Pdxk (Pyridoxal kinase), Rattus norvegicus

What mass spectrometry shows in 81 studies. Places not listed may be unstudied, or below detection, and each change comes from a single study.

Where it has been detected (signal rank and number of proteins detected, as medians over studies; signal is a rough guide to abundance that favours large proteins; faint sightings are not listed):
* medial amygdala | rank 290 of 4500 (1 study)
* INS-1 cells | rank 360 of 5000 (1 study)
* cerebral cortex | rank 350 of 3900 (1 study)
* spinal dorsal horn | rank 230 of 1700 (1 study)
* ependymal cells | rank 190 of 1100 (1 study)
* kidney | rank 370 of 4000 (6 studies, 270 to 3200)
* cochlea | rank 280 of 2000 (1 study)
* visual cortex | rank 340 of 1900 (1 study)
* intestinal fluid | rank 180 of 480 (1 study)
* nucleus accumbens | rank 630 of 5900 (2 studies, 580 to 680)
* spinal cord | rank 670 of 5500 (4 studies, 410 to 3600)
* hippocampus | rank 610 of 4400 (9 studies, middle half 510 to 1300)
* frontal cortex | rank 730 of 5800 (2 studies, 250 to 1200)
* kidney tubules | rank 770 of 5900 (1 study)
* thymus | rank 700 of 3800 (1 study)
* neocortex | rank 660 of 3300 (1 study)
* lateral septum | rank 720 of 3800 (1 study)
* brain | rank 660 of 3000 (8 studies, middle half 610 to 880)
* trigeminal ganglion | rank 850 of 4800 (1 study)
* medial prefrontal cortex | rank 830 of 4500 (1 study)
* cultured neuronal cells | rank 1100 of 6300 (1 study)
* INS-1E cells | rank 1100 of 6300 (2 studies, 490 to 1700)
* liver | rank 740 of 2900 (12 studies, middle half 660 to 1000)
* submandibular gland | rank 960 of 4700 (1 study)
* lung | rank 1200 of 5100 (3 studies, 1000 to 1200)
* spleen | rank 870 of 2600 (1 study)
* prostate | rank 1100 of 3900 (1 study)
* glomerulus | rank 1400 of 6200 (1 study)
* NR8383 macrophages | rank 660 of 1300 (1 study)
* NR8383 cells | rank 1100 of 3700 (2 studies, 640 to 1600)
* cortical neurons | rank 1100 of 3300 (2 studies)
* cerebrospinal fluid | rank 610 of 990 (1 study)
* INS-1 832/13 cells | rank 1100 of 3200 (1 study)
* PC12 cells | rank 1300 of 3600 (3 studies, 460 to 1900)
* astrocytes | rank 1300 of 3700 (1 study)
* ovary | rank 1100 of 2400 (1 study)
* heart primordium | rank 1900 of 7200 (1 study)
* testis | rank 1400 of 3000 (4 studies, 1200 to 2000)
* Sertoli cells | rank 1700 of 4400 (1 study)
* left ventricle | rank 2000 of 5400 (1 study)
* left atrium | rank 2000 of 5600 (1 study)
* right ventricle | rank 2000 of 5300 (1 study)
* heart | rank 2200 of 6400 (3 studies, 1300 to 3000)
* right atrium | rank 2100 of 5700 (1 study)
* heart ventricle | rank 1300 of 2100 (1 study)
* skeletal muscle | rank 1800 of 3400 (1 study)
* primitive heart tube | rank 2600 of 7100 (1 study)
* spermatids | rank 2300 of 4200 (1 study)
* RCS cells | rank 2000 of 3400 (1 study)
* spermatocytes | rank 2400 of 4300 (1 study)
* cardiomyocytes | rank 2500 of 4700 (2 studies, 2300 to 2700)
* cerebellum molecular layer | rank 3500 of 5100 (1 study)

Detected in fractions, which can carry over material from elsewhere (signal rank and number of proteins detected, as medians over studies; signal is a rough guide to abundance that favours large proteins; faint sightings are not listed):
* INS-1E cells, cytoplasm | rank 380 of 6800 (1 study)
* prefrontal cortex, cytosol | rank 170 of 1200 (2 studies)
* prefrontal cortex, synaptosol | rank 160 of 850 (1 study)
* NR8383 macrophages, culture medium | rank 150 of 540 (1 study)
* prefrontal cortex, non-synaptic mitochondria | rank 220 of 960 (1 study)
* cultured neurons, membranes | rank 400 of 2300 (1 study)
* striatum, membranes | rank 480 of 2400 (1 study)
* hippocampus, synaptoneurosomes | rank 600 of 3800 (1 study)
* prefrontal cortex, synaptosomes | rank 460 of 1800 (1 study)
* PC12 cells, culture medium | rank 540 of 1900 (1 study)
* frontal cortex, synaptosomes | rank 1500 of 6700 (1 study)

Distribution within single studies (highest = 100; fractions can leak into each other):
* kidney 100, brain 48, liver 37, spleen 17, down to testis 7
* kidney 100, testis 16, lung 15, skeletal muscle 8
* kidney 100, brain 65, liver 49, testis 20
* microvascular fragment spheroids 100, tumor cell spheroids 52, angiotumoroids 49
* fractions of INS-1E cells: cytoplasm 100, whole 12, nucleus 1, membranes 1

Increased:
* ZSF1 obese HFpEF vs WKY control — liver of rats — 1.6x (n=5)

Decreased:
* angiotumoroid (tumor cells plus microvascular fragments) vs microvascular fragment spheroid — angiotumoroids of primary rat breast tumor cells co-cultured with adipose-derived microvascular fragments in low-attachment culture vs spheroids of rat adipose-derived microvascular fragments grown in low-attachment culture — 2x (n=4)
* bile acid diet (1% w/w, 10 days) vs control diet — colonic epithelial cells isolated from male Wistar Munich rats — 1.5x (n=5)

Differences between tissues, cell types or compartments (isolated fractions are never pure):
* cytoplasm vs total lysate — Rattus norvegicus INS-1E cells — 5.3x higher (n=3)
* membrane fraction vs total lysate — Rattus norvegicus INS-1E cells — 23x lower (n=3)
* nucleus vs total lysate — Rattus norvegicus INS-1E cells — 16x lower (n=3)
* kidney vs lung — Rattus norvegicus — 11x higher (n=8, technical repeats)
* kidney vs liver — Rattus norvegicus — 1.9x higher (n=3)
* tubules vs glomeruli, after ex vivo perifusion — Rattus norvegicus — 3.1x higher (n=3)
* lung vs kidney — Rattus norvegicus — 6.9x lower (n=4)
* leg muscle vs kidney — Rattus norvegicus — 11x lower (n=4)
* testis vs liver, both fresh frozen — Rattus norvegicus — 3.2x lower (n=4)
* testis vs kidney — Rattus norvegicus — 6.1x lower (n=4)
* testis vs liver — Rattus norvegicus — 2.3x lower (n=3)